Candida albicans NUP188 Nucleoporin NUP188

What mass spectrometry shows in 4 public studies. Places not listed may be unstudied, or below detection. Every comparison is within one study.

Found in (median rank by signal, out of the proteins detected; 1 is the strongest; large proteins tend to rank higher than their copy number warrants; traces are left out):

  cultured cells  no. 2100 of 3800 (2 studies, 2000 to 2300)
  bone marrow-derived macrophages (Mus musculus with Candida albicans)  no. 6200 of 9300 (1 study)

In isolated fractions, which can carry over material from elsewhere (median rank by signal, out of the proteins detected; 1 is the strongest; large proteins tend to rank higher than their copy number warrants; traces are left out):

  cultured cells, mitochondria  no. 400 of 2000 (1 study)